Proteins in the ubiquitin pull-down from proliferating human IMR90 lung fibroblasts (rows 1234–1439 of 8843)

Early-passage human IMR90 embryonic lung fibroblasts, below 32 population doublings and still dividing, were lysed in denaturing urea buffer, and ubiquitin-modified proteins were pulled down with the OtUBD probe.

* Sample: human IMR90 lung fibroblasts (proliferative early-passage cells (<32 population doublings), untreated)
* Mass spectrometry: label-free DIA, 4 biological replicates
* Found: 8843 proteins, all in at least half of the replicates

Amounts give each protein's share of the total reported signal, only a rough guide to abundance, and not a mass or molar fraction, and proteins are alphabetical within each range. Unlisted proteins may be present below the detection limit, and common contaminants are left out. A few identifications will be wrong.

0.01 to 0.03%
Symbol,Protein name
ABCE1,ATP-binding cassette sub-family E member 1
ABCF2,ATP-binding cassette sub-family F member 2
ACSL3,Fatty acid CoA ligase Acsl3
ADRM1,Proteasomal ubiquitin receptor ADRM1
ADSS2,Adenylosuccinate synthetase isozyme 2
AHCYL1,S-adenosylhomocysteine hydrolase-like protein 1
AKT3,RAC-gamma serine/threonine-protein kinase
AMOTL1,Angiomotin-like protein 1
ANAPC1,Anaphase-promoting complex subunit 1
ANKRD13A,Ankyrin repeat domain-containing protein 13A
ANO10,Anoctamin-10
AP1B1,AP-1 complex subunit beta-1
AP1G1,AP-1 complex subunit gamma-1
ARPC5L,Actin-related protein 2/3 complex subunit 5-like protein
ASAP1,"Arf-GAP with SH3 domain, ANK repeat and PH domain-containing protein 1"
ATG7,Ubiquitin-like modifier-activating enzyme ATG7
ATP5MC3,"ATP synthase F(0) complex subunit C3, mitochondrial"
ATP6V0D1,V-type proton ATPase subunit d 1
ATRN,Attractin
BAG2,BAG family molecular chaperone regulator 2
BCLAF1,Bcl-2-associated transcription factor 1
BLMH,Bleomycin hydrolase
BMPR2,Bone morphogenetic protein receptor type-2
BOD1,Biorientation of chromosomes in cell division protein 1
C8orf33,UPF0488 protein C8orf33
CDV3,Protein CDV3 homolog
CHIC2,Cysteine-rich hydrophobic domain-containing protein 2
CHMP1B,Charged multivesicular body protein 1b
CNDP2,Cytosolic non-specific dipeptidase
CNOT1,CCR4-NOT transcription complex subunit 1
COPS2,COP9 signalosome complex subunit 2
CRYZ,Quinone oxidoreductase
CSNK2A1,Casein kinase II subunit alpha
CTHRC1,Collagen triple helix repeat-containing protein 1
CTNND1,Catenin delta-1
CTSA,Lysosomal protective protein
CUL4A,Cullin-4A
DBNL,Drebrin-like protein
DHCR24,Delta(24)-sterol reductase
DIP2B,Disco-interacting protein 2 homolog B
DNAJC10,DnaJ homolog subfamily C member 10
DNAJC7,DnaJ homolog subfamily C member 7
DNM2,Dynamin-2
DNMT1,DNA (cytosine-5)-methyltransferase 1
DST,Dystonin
DYNC1LI1,Cytoplasmic dynein 1 light intermediate chain 1
ECE1,Endothelin-converting enzyme 1
EEA1,Early endosome antigen 1
EFTUD2,116 kDa U5 small nuclear ribonucleoprotein component
EHD4,EH domain-containing protein 4
EIF1,Eukaryotic translation initiation factor 1
EIF3J,Eukaryotic translation initiation factor 3 subunit J
EIF4E2,Eukaryotic translation initiation factor 4E type 2
EIF4G2,Eukaryotic translation initiation factor 4 gamma 2
EIF4G3,Eukaryotic translation initiation factor 4 gamma 3
ERO1A,ERO1-like protein alpha
FAM3C,Protein FAM3C
FARSB,Phenylalanine--tRNA ligase beta subunit
FKBP9,Peptidyl-prolyl cis-trans isomerase FKBP9
GMPS,GMP synthase [glutamine-hydrolyzing]
GNPNAT1,Glucosamine 6-phosphate N-acetyltransferase
GOT1,"Aspartate aminotransferase, cytoplasmic"
GPS1,COP9 signalosome complex subunit 1
GRHPR,Glyoxylate reductase/hydroxypyruvate reductase
GYG1,Glycogenin-1
GYS1,"Glycogen [starch] synthase, muscle"
HACD3,Very-long-chain (3R)-3-hydroxyacyl-CoA dehydratase 3
HADH,"Hydroxyacyl-coenzyme A dehydrogenase, mitochondrial"
HDAC7,Histone deacetylase 7
HPRT1,Hypoxanthine-guanine phosphoribosyltransferase
HPS6,BLOC-2 complex member HPS6
IDH3A,"Isocitrate dehydrogenase [NAD] subunit alpha, mitochondrial"
IGF2BP2,Insulin-like growth factor 2 mRNA-binding protein 2
IGF2R,Cation-independent mannose-6-phosphate receptor
IMMT,MICOS complex subunit MIC60
ITCH,E3 ubiquitin-protein ligase Itchy homolog
KDELR2,ER lumen protein-retaining receptor 2
KPNA6,Importin subunit alpha-7
KRT19,"Keratin, type I cytoskeletal 19"
LAPTM4A,Lysosomal-associated transmembrane protein 4A
LPP,Lipoma-preferred partner
LRP1,Prolow-density lipoprotein receptor-related protein 1
LSM3,U6 snRNA-associated Sm-like protein LSm3
MAN2A1,Alpha-mannosidase 2
MAP2K7,Dual specificity mitogen-activated protein kinase kinase 7
MARS1,"Methionine--tRNA ligase, cytoplasmic"
MBNL1,Muscleblind-like protein 1
MBOAT7,Membrane-bound acylglycerophosphatidylinositol O-acyltransferase MBOAT7
MCM2,DNA replication licensing factor MCM2
MCM7,DNA replication licensing factor MCM7
MESD,LRP chaperone MESD
MOB1B,MOB kinase activator 1B
MRPS22,Small ribosomal subunit protein mS22
MTCH1,Mitochondrial carrier homolog 1
MTHFD1L,"Monofunctional C1-tetrahydrofolate synthase, mitochondrial"
MTREX,Exosome RNA helicase MTR4
MYH10,Myosin-10
MYO5A,Unconventional myosin-Va
NAPA,Alpha-soluble NSF attachment protein
NASP,Nuclear autoantigenic sperm protein
NBAS,NBAS subunit of NRZ tethering complex
NDUFA13,NADH dehydrogenase [ubiquinone] 1 alpha subcomplex subunit 13
NDUFS2,"NADH dehydrogenase [ubiquinone] iron-sulfur protein 2, mitochondrial"
NDUFS3,"NADH dehydrogenase [ubiquinone] iron-sulfur protein 3, mitochondrial"
NDUFS8,"NADH dehydrogenase [ubiquinone] iron-sulfur protein 8, mitochondrial"
NEDD8,Ubiquitin-like protein NEDD8
NME3,Nucleoside diphosphate kinase 3
NME4,"Nucleoside diphosphate kinase, mitochondrial"
NOP56,Nucleolar protein 56
NOP58,Nucleolar protein 58
NTMT1,N-terminal Xaa-Pro-Lys N-methyltransferase 1
NUDT11,Diphosphoinositol polyphosphate phosphohydrolase 3-beta
NUDT5,ADP-sugar pyrophosphatase
OGA,Protein O-GlcNAcase
OXSR1,Serine/threonine-protein kinase OSR1
P3H1,Prolyl 3-hydroxylase 1
PAFAH1B1,Platelet-activating factor acetylhydrolase IB subunit beta
PAK2,Serine/threonine-protein kinase PAK 2
PCMT1,Protein-L-isoaspartate(D-aspartate) O-methyltransferase
PCYOX1,Prenylcysteine oxidase 1
PDLIM4,PDZ and LIM domain protein 4
PES1,Pescadillo homolog
PIN1,Peptidyl-prolyl cis-trans isomerase NIMA-interacting 1
PLPP3,Phospholipid phosphatase 3
PLXNB2,Plexin-B2
POLR1A,DNA-directed RNA polymerase I subunit RPA1
POLR3D,DNA-directed RNA polymerase III subunit RPC4
PPP3CA,Protein phosphatase 3 catalytic subunit alpha
PRMT5,Protein arginine N-methyltransferase 5
PRPF40A,Pre-mRNA-processing factor 40 homolog A
PSMD5,26S proteasome non-ATPase regulatory subunit 5
PSME2,Proteasome activator complex subunit 2
PSME4,Proteasome activator complex subunit 4
PTGES3,Prostaglandin E synthase 3
PTMS,Parathymosin
PTPN1,Tyrosine-protein phosphatase non-receptor type 1
RAB32,Ras-related protein Rab-32
RAB35,Ras-related protein Rab-35
RALA,Ras-related protein Ral-A
RBM25,RNA-binding protein 25
RCN3,Reticulocalbin-3
RDX,Radixin
RHEB,GTP-binding protein Rheb
RHOB,Rho-related GTP-binding protein RhoB
RRM1,Ribonucleoside-diphosphate reductase large subunit
RTRAF,"RNA transcription, translation and transport factor protein"
SBF1,Myotubularin-related protein 5
SCAMP3,Secretory carrier-associated membrane protein 3
SESN2,Sestrin-2
SF1,Splicing factor 1
SH3BP4,SH3 domain-binding protein 4
SLC25A24,Mitochondrial adenyl nucleotide antiporter SLC25A24
SMARCE1,SWI/SNF-related matrix-associated actin-dependent regulator of chromatin subfamily E member 1
SNRPA1,U2 small nuclear ribonucleoprotein A'
SNRPC,U1 small nuclear ribonucleoprotein C
SNU13,NHP2-like protein 1
SNX12,Sorting nexin-12
SOAT1,Sterol O-acyltransferase 1
SPART,Spartin
SPCS3,Signal peptidase complex subunit 3
SRP9,Signal recognition particle 9 kDa protein
SRPK1,SRSF protein kinase 1
SRPRB,Signal recognition particle receptor subunit beta
STX5,Syntaxin-5
SUGT1,Protein SGT1 homolog
THOP1,Thimet oligopeptidase
THRAP3,Thyroid hormone receptor-associated protein 3
TJP2,Tight junction protein 2
TM9SF3,Transmembrane 9 superfamily member 3
TMEM106B,Transmembrane protein 106B
TMEM14C,Transmembrane protein 14C
TMX3,Protein disulfide-isomerase TMX3
TOMM22,Mitochondrial import receptor subunit TOM22 homolog
TOMM34,Mitochondrial import receptor subunit TOM34
TPP2,Tripeptidyl-peptidase 2
TPR,Nucleoprotein TPR
TRAM1,Translocating chain-associated membrane protein 1
TRRAP,Transformation/transcription domain associated protein
TUT4,Terminal uridylyltransferase 4
TXLNA,Alpha-taxilin
TXNDC12,Thioredoxin domain-containing protein 12
UBE2K,Ubiquitin-conjugating enzyme E2 K
UBQLN2,Ubiquilin-2
UPF1,Regulator of nonsense transcripts 1
UTP20,Small subunit processome component 20 homolog
VAPB,Vesicle-associated membrane protein-associated protein B/C
VRK2,Serine/threonine-protein kinase VRK2
XRCC4,DNA repair protein XRCC4
XRN1,5'-3' exoribonuclease 1
ZC3H11A,Zinc finger CCCH domain-containing protein 11A

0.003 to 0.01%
Gene,Protein
CCAR2,Cell cycle and apoptosis regulator protein 2
CIRBP,Cold-inducible RNA-binding protein
CPSF6,Cleavage and polyadenylation specificity factor subunit 6
CRK,Adapter molecule crk
ETHE1,"Persulfide dioxygenase ETHE1, mitochondrial"
HDAC1,Histone deacetylase 1
HP1BP3,Heterochromatin protein 1-binding protein 3
HSD17B4,Peroxisomal multifunctional enzyme type 2
KIAA2013,Uncharacterized protein KIAA2013
MAGED2,Melanoma-associated antigen D2
PPIF,"Peptidyl-prolyl cis-trans isomerase F, mitochondrial"
PRKRA,Interferon-inducible double-stranded RNA-dependent protein kinase activator A
SRP68,Signal recognition particle subunit SRP68
SRPRA,Signal recognition particle receptor subunit alpha
UBXN1,UBX domain-containing protein 1
XPO7,Exportin 7